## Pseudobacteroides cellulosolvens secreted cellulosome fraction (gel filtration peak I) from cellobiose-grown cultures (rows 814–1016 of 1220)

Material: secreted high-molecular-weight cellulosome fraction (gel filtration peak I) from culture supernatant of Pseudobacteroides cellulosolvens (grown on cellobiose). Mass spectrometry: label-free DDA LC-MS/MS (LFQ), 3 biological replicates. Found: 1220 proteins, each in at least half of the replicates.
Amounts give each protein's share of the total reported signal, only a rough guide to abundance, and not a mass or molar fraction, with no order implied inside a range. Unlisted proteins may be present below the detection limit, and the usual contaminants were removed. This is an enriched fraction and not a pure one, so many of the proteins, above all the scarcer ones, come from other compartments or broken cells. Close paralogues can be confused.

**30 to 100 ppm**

| gene name | name |
| --- | --- |
| Bccel_1096 | Intracellular proteinase inhibitor |
| Bccel_1253 | Dockerin domain-containing protein |
| Bccel_1945 | Carboxynorspermidine decarboxylase |
| Bccel_2713 | ATP dependent DNA ligase domain protein |
| Bccel_2981 | Uncharacterized protein |
| Bccel_3423 | Uncharacterized protein |
| Bccel_3600 | PKD domain-containing protein |
| Bccel_3803 | Phosphoesterase |
| Bccel_4439 | Copper amine oxidase-like domain-containing protein |
| Bccel_4472 | Peptidase S8 and S53 subtilisin kexin sedolisin |
| Bccel_5045 | ATPase associated with various cellular activities AAA_3 |
| Bccel_5179 | Pectinesterase |
| Bccel_5609 | APHP domain protein |
| hisH | Imidazole glycerol phosphate synthase subunit HisH |
| infC | Translation initiation factor IF-3 |
| obg | GTPase Obg |

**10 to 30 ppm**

| symbol | protein name |
| --- | --- |
| argR | Arginine repressor |
| Bccel_0029 | Resolvase domain-containing protein |
| Bccel_0120 | Putative homoserine kinase |
| Bccel_0369 | Asn/Gln amidotransferase |
| Bccel_0389 | Processing peptidase |
| Bccel_0399 | Isochorismatase hydrolase |
| Bccel_0457 | Copper amine oxidase-like domain-containing protein |
| Bccel_0475 | UPF0345 protein Bccel_0475 |
| Bccel_0518 | Alpha-N-arabinofuranosidase |
| Bccel_0537 | Glutamine amidotransferase of anthranilate synthase |
| Bccel_0545 | Dockerin domain-containing protein |
| Bccel_0619 | Uncharacterized protein |
| Bccel_0669 | UPF0109 protein Bccel_0669 |
| Bccel_0706 | SCIFF radical SAM maturase |
| Bccel_0778 | DUF4440 domain-containing protein |
| Bccel_0788 | S-layer domain-containing protein |
| Bccel_0800 | Di-glucose binding within endoplasmic reticulum |
| Bccel_0813 | Lipoprotein |
| Bccel_0818 | 4Fe4S-binding SPASM domain containing protein |
| Bccel_0854 | Phenylacetate--CoA ligase |
| Bccel_0855 | Indolepyruvate ferredoxin oxidoreductase |
| Bccel_0862 | Xylulokinase |
| Bccel_0878 | Peptidylprolyl isomerase |
| Bccel_0879 | Uncharacterized protein |
| Bccel_0977 | Uncharacterized protein |
| Bccel_0980 | Protein phosphatase 2C domain protein |
| Bccel_0984 | NADH dehydrogenase (Ubiquinone) 24 kDa subunit |
| Bccel_1021 | DNA mismatch repair protein MutS |
| Bccel_1270 | AAA ATPase |
| Bccel_1277 | Cytochrome c domain-containing protein |
| Bccel_1325 | NIL domain-containing protein |
| Bccel_1348 | Uncharacterized protein |
| Bccel_1356 | Iron-sulfur cluster carrier protein |
| Bccel_1373 | Glycoside hydrolase family 25 |
| Bccel_1392 | Platelet-activating factor acetylhydrolase plasma/intracellular isoform II |
| Bccel_1451 | Cellulase |
| Bccel_1452 | Cellulase |
| Bccel_1472 | Capsule synthesis protein, CapA |
| Bccel_1536 | Alkyl hydroperoxide reductase/ Thiol specific antioxidant/ Mal allergen |
| Bccel_1537 | Cell envelope-related transcriptional attenuator |
| Bccel_1540 | M18 family aminopeptidase |
| Bccel_1614 | Uncharacterized protein |
| Bccel_1650 | PBP domain containing protein |
| Bccel_1667 | Spore coat protein CotH |
| Bccel_1668 | Copper amine oxidase-like domain-containing protein |
| Bccel_1669 | Cellulosome anchoring protein cohesin region |
| Bccel_1716 | Oxidoreductase FAD-binding domain protein |
| Bccel_1776 | ATPase |
| Bccel_1864 | Copper amine oxidase-like domain-containing protein |
| Bccel_1898 | NADP-dependent oxidoreductase domain containing protein |
| Bccel_1936 | Pyridoxal phosphate homeostasis protein |
| Bccel_2016 | HAD-superfamily hydrolase, subfamily IA, variant 1 |
| Bccel_2020 | Transcriptional regulator, BadM/Rrf2 family |
| Bccel_2025 | DNA repair protein RecN |
| Bccel_2031 | Farnesyltranstransferase |
| Bccel_2065 | DUF503 domain-containing protein |
| Bccel_2110 | DJ-1 family protein |
| Bccel_2132 | D-lyxose ketol-isomerase |
| Bccel_2133 | Beta-mannosidase |
| Bccel_2219 | Ig-like domain-containing protein |
| Bccel_2220 | Lipoprotein |
| Bccel_2238 | Metal dependent phosphohydrolase |
| Bccel_2278 | Cellulosome anchoring protein cohesin region |
| Bccel_2332 | Beta and gamma crystallin |
| Bccel_2350 | Site-determining protein |
| Bccel_2356 | Maf-like protein Bccel_2356 |
| Bccel_2361 | PRC-barrel domain protein |
| Bccel_2395 | DUF1573 domain-containing protein |
| Bccel_2416 | Anti-sigma factor antagonist |
| Bccel_2483 | Coagulation factor 5/8 type domain protein |
| Bccel_2551 | Copper amine oxidase-like domain-containing protein |
| Bccel_2687 | Uncharacterized protein |
| Bccel_2699 | CRISPR-associated protein, Csd2 family |
| Bccel_2710 | ATPase associated with various cellular activities AAA_5 |
| Bccel_2714 | Uncharacterized protein |
| Bccel_2769 | PKD domain containing protein |
| Bccel_2800 | Cobalamin B12-binding domain protein |
| Bccel_2814 | Thioredoxin-disulfide reductase |
| Bccel_2849 | Uncharacterized protein |
| Bccel_2874 | Regulator of chromosome condensation RCC1 |
| Bccel_2886 | LamG domain protein jellyroll fold domain protein |
| Bccel_3000 | Uncharacterized protein |
| Bccel_3001 | Type III restriction protein res subunit |
| Bccel_3006 | Phosphoadenosine phosphosulfate reductase |
| Bccel_3095 | Beta-xylanase |
| Bccel_3151 | Parallel beta-helix repeat containing protein |
| Bccel_3220 | Gp5/Type VI secretion system Vgr protein OB-fold domain-containing protein |
| Bccel_3270 | Cob(I)yrinic acid a,c-diamide adenosyltransferase |
| Bccel_3272 | Cobalamin (Vitamin B12) biosynthesis CbiX protein |
| Bccel_3275 | Uroporphyrin-III C-methyltransferase |
| Bccel_3294 | Extracellular solute-binding protein family 1 |
| Bccel_3330 | 4Fe4S-binding SPASM domain containing protein |
| Bccel_3482 | Twitching motility protein |
| Bccel_3488 | Helix-turn-helix domain protein |
| Bccel_3491 | Glutamate synthase, NADH/NADPH, small subunit |
| Bccel_3537 | 2,3-diketo-5-methylthio-1-phosphopentane phosphatase |
| Bccel_3569 | DUF4825 domain-containing protein |
| Bccel_3617 | Cellulose 1,4-beta-cellobiosidase |
| Bccel_3704 | Peptidyl-prolyl cis-trans isomerase |
| Bccel_3707 | Transcriptional regulator, XRE family with cupin 2 sensor |
| Bccel_3708 | Butyrate--CoA ligase |
| Bccel_3729 | Radical SAM core domain-containing protein |
| Bccel_3756 | Type IV pilus assembly PilZ |
| Bccel_3796 | Ribose 5-phosphate isomerase B |
| Bccel_3840 | Hydro-lyase, Fe-S type, tartrate/fumarate subfamily, alpha subunit |
| Bccel_3841 | Hydro-lyase, Fe-S type, tartrate/fumarate subfamily, beta subunit |
| Bccel_3842 | DUF1858 domain-containing protein |
| Bccel_3847 | CBM-cenC domain-containing protein |
| Bccel_3869 | Nucleotide-binding protein Bccel_3869 |
| Bccel_3911 | Hypoxanthine phosphoribosyltransferase |
| Bccel_3919 | Single-stranded DNA-binding protein |
| Bccel_3936 | Homoserine dehydrogenase |
| Bccel_3949 | Aerotolerance-related protein BatD |
| Bccel_3957 | Cellulosome anchoring protein cohesin region |
| Bccel_3985 | Oxidoreductase domain protein |
| Bccel_3986 | Oxidoreductase domain-containing protein |
| Bccel_4038 | ATP phosphoribosyltransferase |
| Bccel_4090 | Copper amine oxidase-like domain-containing protein |
| Bccel_4118 | Oxidoreductase FAD/NAD(P)-binding domain protein |
| Bccel_4212 | 4Fe4S-binding SPASM domain containing protein |
| Bccel_4383 | DUF402 domain-containing protein |
| Bccel_4426 | Uncharacterized protein |
| Bccel_4432 | Copper amine oxidase-like domain-containing protein |
| Bccel_4443 | AB hydrolase-1 domain-containing protein |
| Bccel_4449 | Glycosyltransferase 36 |
| Bccel_4452 | Leucine rich repeat 5 |
| Bccel_4458 | Hydrolase, TatD family |
| Bccel_4488 | Pyruvate formate-lyase-activating enzyme |
| Bccel_4498 | Glycoside hydrolase family 5 |
| Bccel_4511 | RNA methyltransferase, TrmH family, group 3 |
| Bccel_4524 | DUF4367 domain-containing protein |
| Bccel_4526 | Sulfate-transporting ATPase |
| Bccel_4555 | Exodeoxyribonuclease III Xth |
| Bccel_4573 | ABC-type metal ion transporter, periplasmic subunit |
| Bccel_4593 | Transcriptional regulator, PadR-like family |
| Bccel_4653 | Dockerin domain-containing protein |
| Bccel_4687 | Acyl-ACP thioesterase |
| Bccel_4730 | Copper amine oxidase-like domain-containing protein |
| Bccel_4837 | S-layer domain-containing protein |
| Bccel_4945 | Glucan endo-1,3-beta-D-glucosidase |
| Bccel_4953 | 4Fe-4S ferredoxin, iron-sulpur binding domain-containing protein |
| Bccel_4991 | Transcriptional regulator, GntR family with FCD sensor domain containing protein |
| Bccel_4996 | Fumarate reductase/succinate dehydrogenase flavoprotein-like protein |
| Bccel_5006 | Copper amine oxidase-like domain-containing protein |
| Bccel_5038 | Stress protein |
| Bccel_5039 | Stress protein |
| Bccel_5160 | RNA binding S1 domain protein |
| Bccel_5316 | ATPase associated with various cellular activities AAA_3 |
| Bccel_5354 | Fibronectin type III domain protein |
| Bccel_5439 | Uncharacterized protein |
| Bccel_5586 | M6 family metalloprotease domain protein |
| Bccel_5603 | Beta-xylanase |
| Bccel_5626 | Spore coat protein CotH |
| Bccel_5706 | Uncharacterized protein |
| Bccel_5713 | Peptidase M24 |
| Bccel_5733 | Normocyte-binding protein |
| Bccel_5864 | NACHT-associated inactive Restriction Endonuclease 2 domain-containing protein |
| cobT | Nicotinate-nucleotide--dimethylbenzimidazole phosphoribosyltransferase |
| dapB | 4-hydroxy-tetrahydrodipicolinate reductase |
| dapF | Diaminopimelate epimerase |
| deoB | Phosphopentomutase |
| fmt | Methionyl-tRNA formyltransferase |
| frr | Ribosome-recycling factor |
| glgB | 1,4-alpha-glucan branching enzyme GlgB |
| hemA | Glutamyl-tRNA reductase |
| mutS2 | Endonuclease MutS2 |
| nadA | Quinolinate synthase A |
| nadK | NAD kinase |
| plsX | Phosphate acyltransferase |
| proB | Glutamate 5-kinase |
| purD | Phosphoribosylamine--glycine ligase |
| pyrB | Aspartate carbamoyltransferase |
| pyrC | Dihydroorotase |
| pyrD | Dihydroorotate dehydrogenase |
| queC | 7-cyano-7-deazaguanine synthase |
| rimO | Ribosomal protein S12 methylthiotransferase RimO |
| rnc | Ribonuclease 3 |
| rnr | Ribonuclease R |
| rph | Ribonuclease PH |
| rpmI | 50S ribosomal protein L35 |
| rsfS | Ribosomal silencing factor RsfS |
| rsmG | Ribosomal RNA small subunit methyltransferase G |
| tmk | Thymidylate kinase |
| trpD | Anthranilate phosphoribosyltransferase |
| tyrS | Tyrosine--tRNA ligase |
| uvrA | UvrABC system protein A |
| uvrB | UvrABC system protein B |